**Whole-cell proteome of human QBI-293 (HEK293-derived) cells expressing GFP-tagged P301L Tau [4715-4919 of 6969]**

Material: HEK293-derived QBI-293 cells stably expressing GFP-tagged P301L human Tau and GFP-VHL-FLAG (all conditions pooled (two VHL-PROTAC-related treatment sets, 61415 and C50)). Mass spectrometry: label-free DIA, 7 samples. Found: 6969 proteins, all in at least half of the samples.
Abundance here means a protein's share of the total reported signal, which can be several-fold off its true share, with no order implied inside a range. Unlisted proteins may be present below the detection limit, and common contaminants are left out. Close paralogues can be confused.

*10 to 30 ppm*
- ABTB3, Ankyrin repeat- and BTB/POZ domain-containing protein 3
- ACADS, Short-chain specific acyl-CoA dehydrogenase, mitochondrial
- ACTR5, Actin-related protein 5
- AFG2B, ATPase family gene 2 protein homolog B
- AKAP9, A-kinase anchor protein 9
- ALKBH6, Probable RNA/DNA demethylase ALKBH6
- ANAPC16, Anaphase-promoting complex subunit 16
- ANAPC5, Anaphase-promoting complex subunit 5
- ANKRD28, Serine/threonine-protein phosphatase 6 regulatory ankyrin repeat subunit A
- ANO10, Anoctamin-10
- ANO6, Anoctamin-6
- ARHGAP18, Rho GTPase-activating protein 18
- ARID1B, AT-rich interactive domain-containing protein 1B
- ATF7, Cyclic AMP-dependent transcription factor ATF-7
- ATG13, Autophagy-related protein 13
- ATP11C, Phospholipid-transporting ATPase IG
- BICC1, Protein bicaudal C homolog 1
- BLOC1S5, Biogenesis of lysosome-related organelles complex 1 subunit 5
- BORCS6, BLOC-1-related complex subunit 6
- BRIP1, Fanconi anemia group J protein
- BRPF3, Bromodomain and PHD finger-containing protein 3
- C1orf174, UPF0688 protein C1orf174
- C2orf49, Ashwin
- CASP9, Caspase-9
- CAV1, Caveolin-1
- CCNL1, Cyclin-L1
- CD276, CD276 antigen
- CD55, Complement decay-accelerating factor
- CHM, Rab proteins geranylgeranyltransferase component A 1
- CHMP4C, Charged multivesicular body protein 4c
- CHTF18, Chromosome transmission fidelity protein 18 homolog
- CLK2, Dual specificity protein kinase CLK2
- CMIP, C-Maf-inducing protein
- CNNM3, Metal transporter CNNM3
- COMMD3, COMM domain-containing protein 3
- CROCC, Rootletin
- CWF19L2, CWF19-like protein 2
- CYCS, Cytochrome c
- DAG1, Dystroglycan 1
- DAPK3, Death-associated protein kinase 3
- DCAF5, DDB1- and CUL4-associated factor 5
- DHRS2, Dehydrogenase/reductase SDR family member 2, mitochondrial
- DHTKD1, 2-oxoadipate dehydrogenase complex component E1
- DMAC2, Distal membrane-arm assembly complex protein 2
- DMAC2L, ATP synthase subunit s, mitochondrial
- DNMT3A, DNA (cytosine-5)-methyltransferase 3A
- DPH1, 2-(3-amino-3-carboxypropyl)histidine synthase subunit 1
- DTL, Denticleless protein homolog
- DTNBP1, Dysbindin
- DUS1L, tRNA-dihydrouridine(16/17) synthase [NAD(P)(+)]-like
- EFNB1, Ephrin-B1
- EFNB2, Ephrin-B2
- EGFR, Epidermal growth factor receptor
- EHBP1, EH domain-binding protein 1
- ELF2, ETS-related transcription factor Elf-2
- ELP6, Elongator complex protein 6
- EP300, Histone acetyltransferase p300
- ERF, ETS domain-containing transcription factor ERF
- ERI1, 3'-5' exoribonuclease 1
- ERICH5, Glutamate-rich protein 5
- FAAP100, Fanconi anemia core complex-associated protein 100
- FAM234A, Protein FAM234A
- FAM83H, Protein FAM83H
- FBXO4, F-box only protein 4
- FHIP2A, FHF complex subunit HOOK interacting protein 2A
- FKBP14, Peptidyl-prolyl cis-trans isomerase FKBP14
- FNDC3B, Fibronectin type III domain-containing protein 3B
- FTL, Ferritin light chain
- FUNDC2, FUN14 domain-containing protein 2
- FUOM, Fucose mutarotase
- GCC2, GRIP and coiled-coil domain-containing protein 2
- GGT7, Glutathione hydrolase 7
- GHDC, GH3 domain-containing protein
- GLRX5, Glutaredoxin-related protein 5, mitochondrial
- GMEB2, Glucocorticoid modulatory element-binding protein 2
- GOLGA3, Golgin subfamily A member 3
- GOLGA4, Golgin subfamily A member 4
- GOLGA5, Golgin subfamily A member 5
- GPCPD1, Glycerophosphocholine phosphodiesterase GPCPD1
- GRPEL2, GrpE protein homolog 2, mitochondrial
- GSTCD, Glutathione S-transferase C-terminal domain-containing protein
- GTSE1, G2 and S phase-expressed protein 1
- HEATR6, HEAT repeat-containing protein 6
- HERC4, Probable E3 ubiquitin-protein ligase HERC4
- HMMR, Hyaluronan mediated motility receptor
- IFT22, Intraflagellar transport protein 22 homolog
- IFT46, Intraflagellar transport protein 46 homolog
- IKBKB, Inhibitor of nuclear factor kappa-B kinase subunit beta
- ILRUN, Protein ILRUN
- ITGA2, Integrin alpha-2
- ITM2C, Integral membrane protein 2C
- ITPRID2, Protein ITPRID2
- KCT2, Keratinocyte-associated transmembrane protein 2
- KDM1B, Lysine-specific histone demethylase 2
- KIF1C, Kinesin-like protein KIF1C
- KIN, DNA/RNA-binding protein KIN17
- KLHL26, Kelch-like protein 26
- L3MBTL2, Lethal(3)malignant brain tumor-like protein 2
- LARP1B/LARP1, La-related protein 1B
- LGMN, Legumain
- LNPEP, Leucyl-cystinyl aminopeptidase
- LPCAT2, Lysophosphatidylcholine acyltransferase 2
- LRP1, Prolow-density lipoprotein receptor-related protein 1
- MAN1B1, Endoplasmic reticulum mannosyl-oligosaccharide 1,2-alpha-mannosidase
- MAP3K2, Mitogen-activated protein kinase kinase kinase 2
- MARCHF5, E3 ubiquitin-protein ligase MARCHF5
- MARK1, Serine/threonine-protein kinase MARK1
- MB21D2, Nucleotidyltransferase MB21D2
- MCM3AP, Germinal-center associated nuclear protein
- MED10, Mediator of RNA polymerase II transcription subunit 10
- MED11, Mediator of RNA polymerase II transcription subunit 11
- MED9, Mediator of RNA polymerase II transcription subunit 9
- Mgu, Uroporphyrinogen-III synthase
- MMACHC, Cyanocobalamin reductase / alkylcobalamin dealkylase
- MNAT1, CDK-activating kinase assembly factor MAT1
- MORC2, ATPase MORC2
- MORC3, MORC family CW-type zinc finger protein 3
- MTARC1, Mitochondrial amidoxime-reducing component 1
- MTHFSD, Methenyltetrahydrofolate synthase domain-containing protein
- MTMR6, Phosphatidylinositol-3,5-bisphosphate 3-phosphatase MTMR6
- MTPN, Myotrophin
- MVB12B, Multivesicular body subunit 12B
- N4BP1, NEDD4-binding protein 1
- NAGA, Alpha-N-acetylgalactosaminidase
- NCSTN, Nicastrin
- NFIC, Nuclear factor 1 C-type
- NFKBIE, NF-kappa-B inhibitor epsilon
- NFYB, Nuclear transcription factor Y subunit beta
- NHSL3, NHS-like protein 3
- NLRX1, NLR family member X1
- NOA1, Nitric oxide-associated protein 1
- NOL12, Nucleolar protein 12
- NRM, Nurim
- OAS3, 2'-5'-oligoadenylate synthase 3
- OSBPL3, Oxysterol-binding protein-related protein 3
- OXSM, 3-oxoacyl-[acyl-carrier-protein] synthase, mitochondrial
- PDCD2, Programmed cell death protein 2
- PIMREG, Protein PIMREG
- PJA2, E3 ubiquitin-protein ligase Praja-2
- PKIG, cAMP-dependent protein kinase inhibitor gamma
- POLL, DNA polymerase lambda
- PPIP5K2, Inositol hexakisphosphate and diphosphoinositol-pentakisphosphate kinase 2
- PPP1R9B, Neurabin-2
- PRKD3/PRKD1, Serine/threonine-protein kinase D3
- PRNP, Major prion protein
- PRXL2C, Peroxiredoxin-like 2C
- PTPRG, Receptor-type tyrosine-protein phosphatase gamma
- RAB11FIP5, Rab11 family-interacting protein 5
- RAB2B, Ras-related protein Rab-2B
- RALGAPB, Ral GTPase-activating protein subunit beta
- RAPGEF1, Rap guanine nucleotide exchange factor 1
- RECQL5, ATP-dependent DNA helicase Q5
- REEP6, Receptor expression-enhancing protein 6
- RELCH, RAB11-binding protein RELCH
- RUFY3, Protein RUFY3
- SBNO1, Protein strawberry notch homolog 1
- SEC14L2, SEC14-like protein 2
- SLC44A1, Choline transporter-like protein 1
- SMARCAL1, SWI/SNF-related matrix-associated actin-dependent regulator of chromatin subfamily A-like protein 1
- SMYD2, N-lysine methyltransferase SMYD2
- SNAP47, Synaptosomal-associated protein 47
- SNX7, Sorting nexin-7
- SOS1, Son of sevenless homolog 1
- STARD10, START domain-containing protein 10
- STARD7, StAR-related lipid transfer protein 7, mitochondrial
- STX16, Syntaxin-16
- STX3, Syntaxin-3
- SULT1A3/SULT1A4, Sulfotransferase 1A3
- SYDE1, Rho GTPase-activating protein SYDE1
- TACC1, Transforming acidic coiled-coil-containing protein 1
- TAF4, Transcription initiation factor TFIID subunit 4
- TAF5L, TAF5-like RNA polymerase II p300/CBP-associated factor-associated factor 65 kDa subunit 5L
- TAF8, Transcription initiation factor TFIID subunit 8
- TAGLN, Transgelin
- TANC2, Protein TANC2
- TAOK1, Serine/threonine-protein kinase TAO1
- TCP11L1, T-complex protein 11-like protein 1
- TDRKH, Tudor and KH domain-containing protein
- TENT4B, Terminal nucleotidyltransferase 4B
- THADA, tRNA (32-2'-O)-methyltransferase regulator THADA
- TIMM17A, Mitochondrial import inner membrane translocase subunit Tim17-A
- TLK2, Serine/threonine-protein kinase tousled-like 2
- TMEM223, Transmembrane protein 223
- TMT1B, Thiol S-methyltransferase TMT1B
- TNIK, TRAF2 and NCK-interacting protein kinase
- TRAPPC13, Trafficking protein particle complex subunit 13
- TRAPPC4, Trafficking protein particle complex subunit 4
- TRIM27, Zinc finger protein RFP
- TSEN54, tRNA-splicing endonuclease subunit Sen54
- TTI2, TELO2-interacting protein 2
- TUT4, Terminal uridylyltransferase 4
- TYK2, Non-receptor tyrosine-protein kinase TYK2
- UBL7, Ubiquitin-like protein 7
- UNC13B, Protein unc-13 homolog B
- UNK, RING finger protein unkempt homolog
- UPRT, Uracil phosphoribosyltransferase homolog
- UVRAG, UV radiation resistance-associated gene protein
- VAMP8, Vesicle-associated membrane protein 8
- VGLL4, Transcription cofactor vestigial-like protein 4
- VPS13A, Intermembrane lipid transfer protein VPS13A
- VPS13C, Intermembrane lipid transfer protein VPS13C
- WDR4, tRNA (guanine-N(7)-)-methyltransferase non-catalytic subunit WDR4
- ZHX1, Zinc fingers and homeoboxes protein 1
- ZNF148, Zinc finger protein 148
- ZNF668, Zinc finger protein 668